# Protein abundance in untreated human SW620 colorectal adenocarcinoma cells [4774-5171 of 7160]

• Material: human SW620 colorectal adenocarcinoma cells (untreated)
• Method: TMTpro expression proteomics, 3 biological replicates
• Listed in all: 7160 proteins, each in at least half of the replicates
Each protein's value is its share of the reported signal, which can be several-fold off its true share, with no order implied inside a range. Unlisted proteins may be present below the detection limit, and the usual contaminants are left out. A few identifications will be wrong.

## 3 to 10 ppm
• AAAS [Q9NRG9]
• ABHD6 [Q9BV23]
• ABI2 [Q9NYB9]
• ACSF3 [Q4G176]
• ACTN2 [P35609]
• ADAM15 [Q13444]
• ADAM9 [Q13443]
• ADAP1 [O75689]
• ADAT3 [Q96EY9]
• AGPAT3 [Q9NRZ7]
• AGRN [O00468]
• ALAS1 [P13196]
• ALDH3A1 [P30838]
• ALKBH1 [Q13686]
• AMT [P48728]
• ANAPC2 [Q9UJX6]
• ANGPTL3 [Q9Y5C1]
• ANO6 [Q4KMQ2]
• AP5Z1 [O43299]
• APOBEC3B [Q9UH17]
• APOL2 [Q9BQE5]
• ARF3 [P61204]
• ARG1 [P05089]
• ARHGEF11 [O15085]
• ARL8A [Q96BM9]
• ASCC3 [Q8N3C0]
• ASCL2 [Q99929]
• ASRGL1 [Q7L266]
• ATG12 [O94817]
• ATG7 [O95352]
• ATP13A3 [Q9H7F0]
• ATP6AP2 [O75787]
• ATPAF2 [Q8N5M1]
• BCAS3 [Q9H6U6]
• BCDIN3D [Q7Z5W3]
• BCL7B [Q9BQE9]
• BCOR [Q6W2J9]
• BEND3 [Q5T5X7]
• BIN3 [Q9NQY0]
• BLM [P54132]
• BOLA3 [Q53S33]
• BRAP [Q7Z569]
• C15orf40 [Q8WUR7]
• C4A [P0C0L4]
• C6orf120 [Q7Z4R8]
• C8orf82 [Q6P1X6]
• CA8 [P35219]
• CAMLG [P49069]
• CASP8 [Q14790]
• CC2D1B [Q5T0F9]
• CCDC18 [Q5T9S5]
• CCDC191 [Q8NCU4]
• CCNA2 [P20248]
• CDC42EP4 [Q9H3Q1]
• CDC42SE2 [Q9NRR3]
• CDH13 [P55290]
• CDH6 [P55285]
• CENPI [Q92674]
• CENPM [Q9NSP4]
• CENPN [Q96H22]
• CEP112 [Q8N8E3]
• CHD8 [Q9HCK8]
• CHEK2 [O96017]
• CHKA [P35790]
• CLCC1 [Q96S66]
• CLEC16A [Q2KHT3]
• CLN5 [O75503]
• CLU [P10909]
• CNOT11 [Q9UKZ1]
• CNTN1 [Q12860]
• COG5 [Q9UP83]
• COMMD3 [Q9UBI1]
• COMMD4 [Q9H0A8]
• COMMD8 [Q9NX08]
• COQ6 [Q9Y2Z9]
• COQ8B [Q96D53]
• CPLX2 [Q6PUV4]
• CWC25 [Q9NXE8]
• CYB5R4 [Q7L1T6]
• DACH1 [Q9UI36]
• DAGLB [Q8NCG7]
• DCAF15 [Q66K64]
• DCAF8 [Q5TAQ9]
• DCBLD2 [Q96PD2]
• DCTN5 [Q9BTE1]
• DDHD2 [O94830]
• DDX11 [Q96FC9]
• DEGS1 [O15121]
• DESI2 [Q9BSY9]
• DHRS11 [Q6UWP2]
• DHX37 [Q8IY37]
• DIAPH3 [Q9NSV4]
• DNAAF2 [Q9NVR5]
• DOCK1 [Q14185]
• DOCK9 [Q9BZ29]
• DPEP1 [P16444]
• DPYSL5 [Q9BPU6]
• DTNB [O60941]
• DTNBP1 [Q96EV8]
• DUSP11 [O75319]
• EFNB1 [P98172]
• EHBP1L1 [Q8N3D4]
• EIF4EBP1 [Q13541]
• EIF5A2 [Q9GZV4]
• ELF1 [P32519]
• EML2 [O95834]
• EPB41L3 [Q9Y2J2]
• EPB41L5 [Q9HCM4]
• EPDR1 [Q9UM22]
• ERI3 [O43414]
• ESPL1 [Q14674]
• ETV6 [P41212]
• EXT2 [Q93063]
• FABP1 [P07148]
• FAM200C [Q8IZ13]
• FAM210A [Q96ND0]
• FAM83G [A6ND36]
• FARS2 [O95363]
• FBXO3 [Q9UK99]
• FBXW11 [Q9UKB1]
• FGD5 [Q6ZNL6]
• FHIP2A [Q5W0V3]
• FHL1 [Q13642]
• FILIP1L [Q4L180]
• FOXK2 [Q01167]
• FRYL [O94915]
• FUT8 [Q9BYC5]
• GALNS [P34059]
• GATAD1 [Q8WUU5]
• GCC1 [Q96CN9]
• GEMIN2 [O14893]
• GNG12 [Q9UBI6]
• GPATCH1 [Q9BRR8]
• GPC6 [Q9Y625]
• GSE1 [Q14687]
• GSKIP [Q9P0R6]
• GTF3A [Q92664]
• GUF1 [Q8N442]
• HACL1 [Q9UJ83]
• HAUS5 [O94927]
• HDAC6 [Q9UBN7]
• HMG20B [Q9P0W2]
• HMGXB4 [Q9UGU5]
• HRAS [P01112]
• HS2ST1 [Q7LGA3]
• HSPG2 [P98160]
• IFT46 [Q9NQC8]
• ING4 [Q9UNL4]
• INPP5B [P32019]
• IPO13 [O94829]
• IREB2 [P48200]
• IRF3 [Q14653]
• ISCA1 [Q9BUE6]
• ISCA2 [Q86U28]
• ISG20L2 [Q9H9L3]
• JPH1 [Q9HDC5]
• KAT2B [Q92831]
• KCTD14 [Q9BQ13]
• KDM5C [P41229]
• KIF14 [Q15058]
• KIF18A [Q8NI77]
• KIF1C [O43896]
• KLF13 [Q9Y2Y9]
• KLF5 [Q13887]
• KLHL42 [Q9P2K6]
• KREMEN1 [Q96MU8]
• KRI1 [Q8N9T8]
• LAMA3 [Q16787]
• LAMTOR2 [Q9Y2Q5]
• LDAH [Q9H6V9]
• LENG1 [Q96BZ8]
• LENG8 [Q96PV6]
• LIAS [O43766]
• LIAT1 [Q6ZQX7]
• LIN54 [Q6MZP7]
• LMTK2 [Q8IWU2]
• LRP6 [O75581]
• LTN1 [O94822]
• MAFF [Q9ULX9]
• MAGI3 [Q5TCQ9]
• MAN1A2 [O60476]
• MASTL [Q96GX5]
• MBOAT2 [Q6ZWT7]
• MBP [P02686]
• MCAM [P43121]
• MCEE [Q96PE7]
• MCRIP2 [Q9BUT9]
• MDP1 [Q86V88]
• MED1 [Q15648]
• MED10 [Q9BTT4]
• MED20 [Q9H944]
• MED23 [Q9ULK4]
• MED25 [Q71SY5]
• MEF2D [Q14814]
• MEN1 [O00255]
• MGAT2 [Q10469]
• MICOS10 [Q5TGZ0]
• MID1IP1 [Q9NPA3]
• MIS12 [Q9H081]
• MISP3 [Q96FF7]
• MLLT11 [Q13015]
• MMADHC [Q9H3L0]
• MORC2 [Q9Y6X9]
• MPP7 [Q5T2T1]
• MRPL34 [Q9BQ48]
• MRPS16 [Q9Y3D3]
• MRPS24 [Q96EL2]
• MRPS33 [Q9Y291]
• MSL1 [Q68DK7]
• MT1E [P04732]
• MT1X [P80297]
• MTERF4 [Q7Z6M4]
• MTMR14 [Q8NCE2]
• MTMR6 [Q9Y217]
• MTR [Q99707]
• MYADM [Q96S97]
• NAA40 [Q86UY6]
• NAF1 [Q96HR8]
• NBAS [A2RRP1]
• NCKIPSD [Q9NZQ3]
• NCOA6 [Q14686]
• NCOR2 [Q9Y618]
• NCR3LG1 [Q68D85]
• NDUFB8 [O95169]
• NEDD4L [Q96PU5]
• NEMP1 [O14524]
• NET1 [Q7Z628]
• NFKB2 [Q00653]
• NGFR [P08138]
• NGRN [Q9NPE2]
• NMNAT3 [Q96T66]
• NPTN [Q9Y639]
• NRF1 [Q16656]
• NRP2 [O60462]
• NSUN6 [Q8TEA1]
• NUP42 [O15504]
• ODR4 [Q5SWX8]
• OFD1 [O75665]
• ORC4 [O43929]
• OSER1 [Q9NX31]
• OTUD4 [Q01804]
• P4HTM [Q9NXG6]
• PABIR1 [Q96E09]
• PALLD [Q8WX93]
• PANK1 [Q8TE04]
• PARP2 [Q9UGN5]
• PARP9 [Q8IXQ6]
• PDLIM3 [Q53GG5]
• PDSS2 [Q86YH6]
• PECR [Q9BY49]
• PEX1 [O43933]
• PHC3 [Q8NDX5]
• PIK3C3 [Q8NEB9]
• PIK3CB [P42338]
• PIP4P1 [Q86T03]
• PLD3 [Q8IV08]
• PLEKHB1 [Q9UF11]
• POLE4 [Q9NR33]
• POLR3G [O15318]
• POM121 [Q96HA1]
• PPP1R13L [Q8WUF5]
• PPP1R9B [Q96SB3]
• PPP2R5C [Q13362]
• PPP4R3C [Q6ZMV5]
• PRMT6 [Q96LA8]
• PRMT9 [Q6P2P2]
• PTPRK [Q15262]
• PUS7L [Q9H0K6]
• PVR [P15151]
• PWWP2A [Q96N64]
• Q6ZSR9, Uncharacterized protein FLJ45252
• RAD51 [Q06609]
• RAD9A [Q99638]
• RAVER2 [Q9HCJ3]
• RBM15B [Q8NDT2]
• RER1 [O15258]
• RHBDF2 [Q6PJF5]
• RIMBP2 [O15034]
• RIN1 [Q13671]
• RIOK2 [Q9BVS4]
• RIOX1 [Q9H6W3]
• RMND1 [Q9NWS8]
• RNF10 [Q8N5U6]
• ROMO1 [P60602]
• RP9 [Q8TA86]
• RPAP2 [Q8IXW5]
• RPP14 [O95059]
• RPS4Y1 [P22090]
• RPS6KA4 [O75676]
• RPS6KA5 [O75582]
• RXRA [P19793]
• S100A9 [P06702]
• SASS6 [Q6UVJ0]
• SCAMP2 [O15127]
• SCD [O00767]
• SDHD [O14521]
• SELENOS [Q9BQE4]
• SERP1 [Q9Y6X1]
• SH3BP5L [Q7L8J4]
• SH3D19 [Q5HYK7]
• SH3PXD2B [A1X283]
• SIPA1 [Q96FS4]
• SLC20A2 [Q08357]
• SLC25A36 [Q96CQ1]
• SLC26A6 [Q9BXS9]
• SLC38A10 [Q9HBR0]
• SLC39A10 [Q9ULF5]
• SLC4A7 [Q9Y6M7]
• SMAD5 [Q99717]
• SMARCA1 [P28370]
• SMG6 [Q86US8]
• SMG7 [Q92540]
• SMG8 [Q8ND04]
• SORT1 [Q99523]
• SPAG5 [Q96R06]
• SPCS1 [Q9Y6A9]
• SPIN2B [Q9BPZ2]
• SPRYD4 [Q8WW59]
• SRCAP [Q6ZRS2]
• ST14 [Q9Y5Y6]
• STAT2 [P52630]
• STK3 [Q13188]
• STK38 [Q15208]
• STXBP5 [Q5T5C0]
• SUN2 [Q9UH99]
• SVBP [Q8N300]
• SYPL1 [Q16563]
• TAF2 [Q6P1X5]
• TANC2 [Q9HCD6]
• TANGO2 [Q6ICL3]
• TAOK3 [Q9H2K8]
• TAPT1 [Q6NXT6]
• TARBP1 [Q13395]
• TBC1D24 [Q9ULP9]
• TBL1X [O60907]
• TGDS [O95455]
• TGIF1 [Q15583]
• THADA [Q6YHU6]
• THAP11 [Q96EK4]
• THBS4 [P35443]
• THUMPD2 [Q9BTF0]
• TIMM10B [Q9Y5J6]
• TIMM8B [Q9Y5J9]
• TIMMDC1 [Q9NPL8]
• TM9SF1 [O15321]
• TMED8 [Q6PL24]
• TMEM106B [Q9NUM4]
• TMEM132A [Q24JP5]
• TMEM38B [Q9NVV0]
• TMUB2 [Q71RG4]
• TOP3A [Q13472]
• TOR1B [O14657]
• TOX3 [O15405]
• TRAPPC9 [Q96Q05]
• TRIM16 [O95361]
• TRIM4 [Q9C037]
• TRIM44 [Q96DX7]
• TRIT1 [Q9H3H1]
• TSC2 [P49815]
• TTF2 [Q9UNY4]
• TTL [Q8NG68]
• TUT1 [Q9H6E5]
• UBAC1 [Q9BSL1]
• UBL7 [Q96S82]
• UBN1 [Q9NPG3]
• UNC119 [Q13432]
• UPRT [Q96BW1]
• UQCC4 [Q4G0I0]
• URB1 [O60287]
• USF1 [P22415]
• USP25 [Q9UHP3]
• USP34 [Q70CQ2]
• VASN [Q6EMK4]
• VAV2 [P52735]
• VIPAS39 [Q9H9C1]
• VMA12 [Q8N511]
• VPS37B [Q9H9H4]
• VPS45 [Q9NRW7]
• WDCP [Q9H6R7]
• WDFY2 [Q96P53]
• WDR47 [O94967]
• WDR83 [Q9BRX9]
• XXYLT1 [Q8NBI6]
• YAF2 [Q8IY57]
• YIPF6 [Q96EC8]
• ZBTB1 [Q9Y2K1]
• ZBTB11 [O95625]
• ZBTB7A [O95365]
• ZFP36L2 [P47974]
• ZKSCAN8 [Q15776]
• ZNF143 [P52747]
• ZNF281 [Q9Y2X9]
• ZNF385A [Q96PM9]
• ZNF451 [Q9Y4E5]
• ZNF573 [Q86YE8]
• ZNF644 [Q9H582]
• ZNF768 [Q9H5H4]
• ZNHIT2 [Q9UHR6]